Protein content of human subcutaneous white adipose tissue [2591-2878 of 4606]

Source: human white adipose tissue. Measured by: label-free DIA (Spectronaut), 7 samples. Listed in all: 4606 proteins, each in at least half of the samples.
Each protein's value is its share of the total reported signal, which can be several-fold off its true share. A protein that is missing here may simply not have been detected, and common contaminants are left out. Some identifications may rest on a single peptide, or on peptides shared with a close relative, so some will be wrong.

gene	protein id	protein name	amount (ppm)	detected in
VBP1	P61758	Prefoldin subunit 3	28	7/7
CDC16	Q13042	Cell division cycle protein 16 homolog	28	5/7
MCFD2	Q8NI22	Multiple coagulation factor deficiency protein 2	28	6/7
ISYNA1	Q9NPH2	Inositol-3-phosphate synthase 1	28	7/7
ACOT2	P49753	Acyl-coenzyme A thioesterase 2, mitochondrial	28	5/7
ERC1	Q8IUD2	ELKS/Rab6-interacting/CAST family member 1	28	7/7
TBC1D24	Q9ULP9	TBC1 domain family member 24	28	7/7
SUPT16H	Q9Y5B9	FACT complex subunit SPT16	28	7/7
UBLCP1	Q8WVY7	Ubiquitin-like domain-containing CTD phosphatase 1	28	7/7
VPS4B	O75351	Vacuolar protein sorting-associated protein 4B	28	6/7
RANBP2	P49792	E3 SUMO-protein ligase RanBP2	28	7/7
KIFBP	Q96EK5	KIF-binding protein	28	7/7
SCFD2	Q8WU76	Sec1 family domain-containing protein 2	28	5/7
TMUB1	Q9BVT8	Transmembrane and ubiquitin-like domain-containing protein 1	28	6/7
PMPCB	O75439	Mitochondrial-processing peptidase subunit beta	28	7/7
ZRANB2	O95218	Zinc finger Ran-binding domain-containing protein 2	28	7/7
IRGQ	Q8WZA9	Immunity-related GTPase family Q protein	28	7/7
DNAJB11	Q9UBS4	DnaJ homolog subfamily B member 11	28	7/7
HSPB7	Q9UBY9	Heat shock protein beta-7	28	7/7
GPX8	Q8TED1	Probable glutathione peroxidase 8	28	7/7
SUPV3L1	Q8IYB8	ATP-dependent RNA helicase SUPV3L1, mitochondrial	28	5/7
CNPY4	Q8N129	Protein canopy homolog 4	28	7/7
STS	P08842	Steryl-sulfatase	28	6/7
GMPPA	Q96IJ6	Mannose-1-phosphate guanylyltransferase regulatory subunit alpha	28	7/7
JCAD	Q9P266	Junctional cadherin 5-associated protein	28	7/7
EMC1	Q8N766	ER membrane protein complex subunit 1	28	7/7
CCDC124	Q96CT7	Coiled-coil domain-containing protein 124	28	7/7
BLOC1S1	P78537	Biogenesis of lysosome-related organelles complex 1 subunit 1	28	7/7
INPP5A	Q14642	Inositol polyphosphate-5-phosphatase A	28	6/7
CDK5RAP3	Q96JB5	CDK5 regulatory subunit-associated protein 3	27	7/7
FBP1	P09467	Fructose-1,6-bisphosphatase 1	27	7/7
PPP1R12A	O14974	Protein phosphatase 1 regulatory subunit 12A	27	7/7
HECTD3	Q5T447	E3 ubiquitin-protein ligase HECTD3	27	7/7
VASP	P50552	Vasodilator-stimulated phosphoprotein	27	7/7
RDH14	Q9HBH5	Retinol dehydrogenase 14	27	6/7
CHMP3	Q9Y3E7	Charged multivesicular body protein 3	27	7/7
NECTIN2	Q92692	Nectin-2	27	7/7
VPS16	Q9H269	Vacuolar protein sorting-associated protein 16 homolog	27	7/7
GUK1	Q16774	Guanylate kinase	27	6/7
SYNE1	Q8NF91	Nesprin-1	27	7/7
STX16	O14662	Syntaxin-16	27	7/7
SEL1L	Q9UBV2	Protein sel-1 homolog 1	27	7/7
RAB3D	O95716	Ras-related protein Rab-3D	27	5/7
TBCD	Q9BTW9	Tubulin-specific chaperone D	27	7/7
SMAP2	Q8WU79	Stromal membrane-associated protein 2	27	5/7
ITPR3	Q14573	Inositol 1,4,5-trisphosphate-gated calcium channel ITPR3	27	7/7
OLFML1	Q6UWY5	Olfactomedin-like protein 1	27	7/7
F3	P13726	Tissue factor	27	6/7
MCU	Q8NE86	Calcium uniporter protein, mitochondrial	27	6/7
MBNL1	Q9NR56	Muscleblind-like protein 1	27	6/7
NIBAN1	Q9BZQ8	Protein Niban 1	27	7/7
PNN	Q9H307	Pinin	27	7/7
EIF1AY	O14602	Eukaryotic translation initiation factor 1A, Y-chromosomal	27	7/7
RASIP1	Q5U651	Ras-interacting protein 1	27	7/7
TSPAN15	O95858	Tetraspanin-15	27	6/7
IDE	P14735	Insulin-degrading enzyme	27	7/7
GAA	P10253	Lysosomal alpha-glucosidase	27	7/7
MRPS2	Q9Y399	Small ribosomal subunit protein uS2m	27	6/7
EDF1	O60869	Endothelial differentiation-related factor 1	27	6/7
CDK11B	P21127	Cyclin-dependent kinase 11B	27	7/7
DERL2	Q9GZP9	Derlin-2	27	5/7
CLEC14A	Q86T13	C-type lectin domain family 14 member A	27	7/7
IGSF8	Q969P0	Immunoglobulin superfamily member 8	27	7/7
NLN	Q9BYT8	Neurolysin, mitochondrial	27	7/7
VPS33A	Q96AX1	Vacuolar protein sorting-associated protein 33A	27	7/7
FUCA1	P04066	Tissue alpha-L-fucosidase	27	5/7
TMEM63A	O94886	Mechanosensitive cation channel TMEM63A	27	7/7
CFD	P00746	Complement factor D	27	7/7
COL16A1	Q07092	Collagen alpha-1(XVI) chain	27	7/7
SELENOM	Q8WWX9	Selenoprotein M	27	7/7
MSRA	Q9UJ68	Mitochondrial peptide methionine sulfoxide reductase	27	7/7
CIAPIN1	Q6FI81	Anamorsin	27	7/7
LBR	Q14739	Delta(14)-sterol reductase LBR	27	7/7
SH3GL1	Q99961	Endophilin-A2	27	7/7
SMARCE1	Q969G3	SWI/SNF-related matrix-associated actin-dependent regulator of chromatin subfamily E member 1	27	7/7
HLA-DPB1	P04440	HLA class II histocompatibility antigen, DP beta 1 chain	27	6/7
ANTXR2	P58335	Anthrax toxin receptor 2	27	7/7
CLPTM1L	Q96KA5	Lipid scramblase CLPTM1L	27	7/7
FLNC	Q14315	Filamin-C	27	7/7
EXOC6B	Q9Y2D4	Exocyst complex component 6B	27	7/7
SLC25A46	Q96AG3	Mitochondrial outer membrane protein SLC25A46	27	7/7
WASHC5	Q12768	WASH complex subunit 5	27	7/7
GLS	O94925	Glutaminase kidney isoform, mitochondrial	27	7/7
TSPAN3	O60637	Tetraspanin-3	27	6/7
DNAJC8	O75937	DnaJ homolog subfamily C member 8	26	7/7
DHX15	O43143	ATP-dependent RNA helicase DHX15	26	7/7
CNBP	P62633	CCHC-type zinc finger nucleic acid binding protein	26	7/7
CSNK2B	P67870	Casein kinase II subunit beta	26	7/7
CCAR1	Q8IX12	Cell division cycle and apoptosis regulator protein 1	26	6/7
CYTH3	O43739	Cytohesin-3	26	5/7
CD2BP2	O95400	CD2 antigen cytoplasmic tail-binding protein 2	26	7/7
PI4KA	P42356	Phosphatidylinositol 4-kinase alpha	26	7/7
OSTC	Q9NRP0	Oligosaccharyltransferase complex subunit OSTC	26	7/7
ECHDC2	Q86YB7	Enoyl-CoA hydratase domain-containing protein 2, mitochondrial	26	7/7
DUSP23	Q9BVJ7	Dual specificity protein phosphatase 23	26	6/7
CRKL	P46109	Crk-like protein	26	7/7
UBE2H	P62256	Ubiquitin-conjugating enzyme E2 H	26	7/7
MIEN1	Q9BRT3	Migration and invasion enhancer 1	26	6/7
ADGRL2	O95490	Adhesion G protein-coupled receptor L2	26	6/7
UBTF	P17480	Nucleolar transcription factor 1	26	7/7
BNIP1	Q12981	Vesicle transport protein SEC20	26	6/7
FMC1	Q96HJ9	Protein FMC1 homolog	26	6/7
DERPC	P0CG12	Decreased expression in renal and prostate cancer protein	26	6/7
MMAA	Q8IVH4	Methylmalonic aciduria type A protein, mitochondrial	26	7/7
PIN4	Q9Y237	Peptidyl-prolyl cis-trans isomerase NIMA-interacting 4	26	7/7
PPM1A	P35813	Protein phosphatase 1A	26	7/7
FOXRED1	Q96CU9	FAD-dependent oxidoreductase domain-containing protein 1	26	6/7
USP15	Q9Y4E8	Ubiquitin carboxyl-terminal hydrolase 15	26	7/7
MANF	P55145	Mesencephalic astrocyte-derived neurotrophic factor	26	7/7
XRN2	Q9H0D6	5'-3' exoribonuclease 2	26	7/7
SERPIND1	P05546	Heparin cofactor 2	26	7/7
VPS18	Q9P253	Vacuolar protein sorting-associated protein 18 homolog	26	6/7
GRN	P28799	Progranulin	26	7/7
HLA-E	P13747	HLA class I histocompatibility antigen, alpha chain E	26	4/7
PRPSAP2	O60256	Phosphoribosyl pyrophosphate synthase-associated protein 2	26	7/7
RBBP7	Q16576	Histone-binding protein RBBP7	26	7/7
VAMP8	Q9BV40	Vesicle-associated membrane protein 8	26	7/7
SELENOT	P62341	Thioredoxin reductase-like selenoprotein T	26	5/7
EFEMP2	O95967	EGF-containing fibulin-like extracellular matrix protein 2	26	7/7
PPP1R21	Q6ZMI0	Protein phosphatase 1 regulatory subunit 21	26	7/7
MRPS34	P82930	Small ribosomal subunit protein mS34	26	6/7
EEPD1	Q7L9B9	Endonuclease/exonuclease/phosphatase family domain-containing protein 1	26	7/7
OAT	P04181	Ornithine aminotransferase, mitochondrial	26	6/7
TRIM21	P19474	E3 ubiquitin-protein ligase TRIM21	26	7/7
MPV17	P39210	Mitochondrial inner membrane protein Mpv17	26	7/7
CD68	P34810	Macrosialin	26	6/7
GBA1	P04062	Lysosomal acid glucosylceramidase	26	7/7
ABHD16A	O95870	Phosphatidylserine lipase ABHD16A	26	7/7
INTS2	Q9H0H0	Integrator complex subunit 2	26	7/7
TIMM21	Q9BVV7	Mitochondrial import inner membrane translocase subunit Tim21	26	7/7
ABCB7	O75027	Iron-sulfur clusters transporter ABCB7, mitochondrial	26	7/7
HOOK3	Q86VS8	Protein Hook homolog 3	26	7/7
STAM2	O75886	Signal transducing adapter molecule 2	26	7/7
MFGE8	Q08431	Lactadherin	26	7/7
POGLUT1	Q8NBL1	Protein O-glucosyltransferase 1	26	6/7
PPP2R5A	Q15172	Serine/threonine-protein phosphatase 2A 56 kDa regulatory subunit alpha isoform	26	7/7
PLEKHF2	Q9H8W4	Pleckstrin homology domain-containing family F member 2	26	6/7
TTC39C	Q8N584	Tetratricopeptide repeat protein 39C	26	7/7
TMED1	Q13445	Transmembrane emp24 domain-containing protein 1	26	7/7
IMPACT	Q9P2X3	Protein IMPACT	26	7/7
RAB6B	Q9NRW1	Ras-related protein Rab-6B	25	7/7
PCOLCE2	Q9UKZ9	Procollagen C-endopeptidase enhancer 2	25	6/7
C2CD5	Q86YS7	C2 domain-containing protein 5	25	6/7
SETD7	Q8WTS6	Histone-lysine N-methyltransferase SETD7	25	7/7
PYCARD	Q9ULZ3	Apoptosis-associated speck-like protein containing a CARD	25	7/7
NAT14	Q8WUY8	Probable N-acetyltransferase 14	25	6/7
PREP	P48147	Prolyl endopeptidase	25	7/7
SNRPB/SNRPN	P14678	Small nuclear ribonucleoprotein-associated proteins B and B'	25	7/7
PLIN5	Q00G26	Perilipin-5	25	7/7
ARHGEF6	Q15052	Rho guanine nucleotide exchange factor 6	25	6/7
PDXP	Q96GD0	Chronophin	25	7/7
CLIC6	Q96NY7	Chloride intracellular channel protein 6	25	4/7
ARHGEF17	Q96PE2	Rho guanine nucleotide exchange factor 17	25	7/7
ARHGAP18	Q8N392	Rho GTPase-activating protein 18	25	7/7
DYM	Q7RTS9	Dymeclin	25	7/7
CDS2	O95674	Phosphatidate cytidylyltransferase 2	25	7/7
MIA3	Q5JRA6	Transport and Golgi organization protein 1 homolog	25	7/7
F13B	P05160	Coagulation factor XIII B chain	25	7/7
WASF2	Q9Y6W5	Actin-binding protein WASF2	25	5/7
APIP	Q96GX9	Methylthioribulose-1-phosphate dehydratase	25	7/7
PSMB10	P40306	Proteasome subunit beta type-10	25	7/7
TPPP3	Q9BW30	Tubulin polymerization-promoting protein family member 3	25	5/7
ITIH1	P19827	Inter-alpha-trypsin inhibitor heavy chain H1	25	7/7
THTPA	Q9BU02	Thiamine-triphosphatase	25	5/7
GOLGB1	Q14789	Golgin subfamily B member 1	25	7/7
FLII	Q13045	Protein flightless-1 homolog	25	7/7
PPIC	P45877	Peptidyl-prolyl cis-trans isomerase C	25	6/7
KLHL31	Q9H511	Kelch-like protein 31	25	7/7
CYBB	P04839	NADPH oxidase 2	25	7/7
PUF60	Q9UHX1	Poly(U)-binding-splicing factor PUF60	25	7/7
RPS6KA3	P51812	Ribosomal protein S6 kinase alpha-3	25	7/7
APLP2	Q06481	Amyloid beta precursor like protein 2	25	7/7
RILP	Q96NA2	Rab-interacting lysosomal protein	25	7/7
METAP2	P50579	Methionine aminopeptidase 2	25	7/7
PPIH	O43447	Peptidyl-prolyl cis-trans isomerase H	25	5/7
DNAJB12	Q9NXW2	DnaJ homolog subfamily B member 12	25	7/7
PCNA	P12004	Proliferating cell nuclear antigen	25	7/7
PRMT5	O14744	Protein arginine N-methyltransferase 5	25	7/7
SLC9A1	P19634	Sodium/hydrogen exchanger 1	25	4/7
MICOS13	Q5XKP0	MICOS complex subunit MIC13	25	6/7
RARS2	Q5T160	Probable arginine--tRNA ligase, mitochondrial	25	6/7
NACA	E9PAV3	Nascent polypeptide-associated complex subunit alpha, muscle-specific form	25	7/7
DNPH1	O43598	5-hydroxymethyl-dUMP N-hydrolase	25	6/7
GSTZ1	A0A0C4DFM0	Isoform of O43708, Maleylacetoacetate isomerase	25	7/7
INPP5K	Q9BT40	Inositol polyphosphate 5-phosphatase K	25	7/7
HLA-DQB1	P01920	HLA class II histocompatibility antigen, DQ beta 1 chain	25	7/7
ACAT2	Q9BWD1	Acetyl-CoA acetyltransferase, cytosolic	25	7/7
NDUFA5	Q16718	NADH dehydrogenase [ubiquinone] 1 alpha subcomplex subunit 5	25	7/7
CHMP1A	Q9HD42	Charged multivesicular body protein 1a	25	7/7
LMAN2L	Q9H0V9	VIP36-like protein	25	7/7
RBM12	Q9NTZ6	RNA-binding protein 12	25	7/7
KPNA4	O00629	Importin subunit alpha-3	25	7/7
PGK2	P07205	Phosphoglycerate kinase 2	25	7/7
DLG1	Q12959	Disks large homolog 1	25	7/7
GAR1	Q9NY12	H/ACA ribonucleoprotein complex subunit 1	25	7/7
BOP1	Q14137	Ribosome biogenesis protein BOP1	25	5/7
REEP6	Q96HR9	Receptor expression-enhancing protein 6	25	7/7
ATP6V0A1	Q93050	V-type proton ATPase 116 kDa subunit a 1	25	7/7
TGFBRAP1	Q8WUH2	Transforming growth factor-beta receptor-associated protein 1	25	6/7
KPNA1	P52294	Importin subunit alpha-5	25	7/7
PFDN2	Q9UHV9	Prefoldin subunit 2	25	5/7
VPS28	Q9UK41	Vacuolar protein sorting-associated protein 28 homolog	25	7/7
NUDT2	P50583	Bis(5'-nucleosyl)-tetraphosphatase [asymmetrical]	24	7/7
TIMM8A	O60220	Mitochondrial import inner membrane translocase subunit Tim8 A	24	7/7
DGLUCY	Q7Z3D6	D-glutamate cyclase, mitochondrial	24	6/7
EIPR1	Q53HC9	EARP and GARP complex-interacting protein 1	24	5/7
TMX2	Q9Y320	Thioredoxin-related transmembrane protein 2	24	6/7
PTP4A2	Q12974	Protein tyrosine phosphatase type IVA 2	24	7/7
IFT25	Q9Y547	Intraflagellar transport protein 25 homolog	24	5/7
VWA8	A3KMH1	von Willebrand factor A domain-containing protein 8	24	6/7
MGP	P08493	Matrix Gla protein	24	6/7
PLXNA1	Q9UIW2	Plexin-A1	24	7/7
MFAP5	Q13361	Microfibrillar-associated protein 5	24	6/7
PLXND1	Q9Y4D7	Plexin-D1	24	7/7
GOSR2	O14653	Golgi SNAP receptor complex member 2	24	5/7
HLA-DPA1	P20036	HLA class II histocompatibility antigen, DP alpha 1 chain	24	6/7
THUMPD1	Q9NXG2	THUMP domain-containing protein 1	24	7/7
VTA1	Q9NP79	Vacuolar protein sorting-associated protein VTA1 homolog	24	7/7
LOXL1	Q08397	Lysyl oxidase homolog 1	24	7/7
PLPP1	O14494	Phospholipid phosphatase 1	24	4/7
AP3B2	Q13367	AP-3 complex subunit beta-2	24	4/7
PIGS	Q96S52	GPI-anchor transamidase component PIGS	24	6/7
DST	Q03001	Dystonin	24	7/7
TIMM29	Q9BSF4	Mitochondrial import inner membrane translocase subunit Tim29	24	7/7
NMT1	P30419	Glycylpeptide N-tetradecanoyltransferase 1	24	6/7
ABLIM3	O94929	Actin-binding LIM protein 3	24	7/7
HDDC3	Q8N4P3	Guanosine-3',5'-bis(diphosphate) 3'-pyrophosphohydrolase MESH1	24	7/7
NDUFAF4	Q9P032	NADH dehydrogenase [ubiquinone] 1 alpha subcomplex assembly factor 4	24	7/7
FKBP4	Q02790	Peptidyl-prolyl cis-trans isomerase FKBP4	24	7/7
NPR1	P16066	Atrial natriuretic peptide receptor 1	24	7/7
TAP1	Q03518	Antigen peptide transporter 1	24	7/7
DAP3	P51398	Small ribosomal subunit protein mS29	24	6/7
GIMAP1-GIMAP5	A0A087WTJ2	GIMAP1-GIMAP5 readthrough, GIMAP1-GIMAP5 readthrough	24	7/7
RPL27	P61353	Large ribosomal subunit protein eL27	24	7/7
ARMC10	Q8N2F6	Armadillo repeat-containing protein 10	24	6/7
MACROH2A2	Q9P0M6	Core histone macro-H2A.2	24	7/7
CD109	Q6YHK3	CD109 antigen	24	7/7
ATP9A	O75110	Probable phospholipid-transporting ATPase IIA	24	7/7
MRPL45	Q9BRJ2	Large ribosomal subunit protein mL45	24	6/7
VPS13D	Q5THJ4	Intermembrane lipid transfer protein VPS13D	24	5/7
THOP1	P52888	Thimet oligopeptidase	24	7/7
NUDCD1	Q96RS6	NudC domain-containing protein 1	24	6/7
ATP6V1G1	O75348	V-type proton ATPase subunit G 1	24	7/7
CNOT1	A5YKK6	CCR4-NOT transcription complex subunit 1	24	7/7
NOP58	Q9Y2X3	Nucleolar protein 58	24	7/7
GFM1	Q96RP9	Elongation factor G, mitochondrial	24	6/7
ALG13	Q9NP73	UDP-N-acetylglucosamine transferase subunit ALG13	24	7/7
SESTD1	Q86VW0	SEC14 domain and spectrin repeat-containing protein 1	24	5/7
PTBP3	O95758	Polypyrimidine tract-binding protein 3	24	4/7
CD58	P19256	Lymphocyte function-associated antigen 3	24	7/7
DCTD	P32321	Deoxycytidylate deaminase	24	5/7
RPIA	P49247	Ribose-5-phosphate isomerase	24	7/7
FECH	P22830	Ferrochelatase, mitochondrial	24	7/7
SRP54	P61011	Signal recognition particle subunit SRP54	24	7/7
SNX29	Q8TEQ0	Sorting nexin-29	24	5/7
ARMCX3	Q9UH62	Armadillo repeat-containing X-linked protein 3	23	7/7
MAP3K20	Q9NYL2	Mitogen-activated protein kinase kinase kinase 20	23	5/7
SLC14A1	Q13336	Urea transporter 1	23	6/7
NDUFA4L2	Q9NRX3	NADH dehydrogenase [ubiquinone] 1 alpha subcomplex subunit 4-like 2	23	4/7
DTNA	Q9Y4J8	Dystrobrevin alpha	23	7/7
CDC42BPB	Q9Y5S2	Serine/threonine-protein kinase MRCK beta	23	7/7
DCUN1D1	Q96GG9	DCN1-like protein 1	23	6/7
EXOC8	Q8IYI6	Exocyst complex component 8	23	7/7
CPSF1	Q10570	Cleavage and polyadenylation specificity factor subunit 1	23	7/7
MT-ATP8	P03928	ATP synthase F(0) complex subunit 8	23	5/7
NUP133	Q8WUM0	Nuclear pore complex protein Nup133	23	7/7
TMEM167A	Q8TBQ9	Protein kish-A	23	7/7
CST3	P01034	Cystatin-C	23	5/7
ATP6AP1	Q15904	V-type proton ATPase subunit S1	23	7/7
FHOD1	Q9Y613	FH1/FH2 domain-containing protein 1	23	7/7
GM2A	P17900	Ganglioside GM2 activator	23	5/7
GP9	P14770	Platelet glycoprotein IX	23	7/7
SEC23IP	Q9Y6Y8	SEC23-interacting protein	23	7/7
ATP6V1F	Q16864	V-type proton ATPase subunit F	23	7/7
TIPRL	O75663	TIP41-like protein	23	7/7
PDE12	Q6L8Q7	2',5'-phosphodiesterase 12	23	7/7
FXR1	P51114	RNA-binding protein FXR1	23	7/7
DNAJC3	Q13217	DnaJ homolog subfamily C member 3	23	7/7
PPP1R13L	Q8WUF5	RelA-associated inhibitor	23	4/7
MTOR	P42345	Serine/threonine-protein kinase mTOR	23	6/7
SNX15	Q9NRS6	Sorting nexin-15	23	6/7
TMEM192	Q8IY95	Transmembrane protein 192	23	5/7
NAXD	Q8IW45	ATP-dependent (S)-NAD(P)H-hydrate dehydratase	23	7/7
RAB35	Q15286	Ras-related protein Rab-35	23	6/7
CXCL12	P48061	Stromal cell-derived factor 1	23	7/7
HLA-C	P10321	HLA class I histocompatibility antigen, C alpha chain	23	7/7
PDE5A	O76074	cGMP-specific 3',5'-cyclic phosphodiesterase	23	5/7
SCIN	Q9Y6U3	Scinderin	23	6/7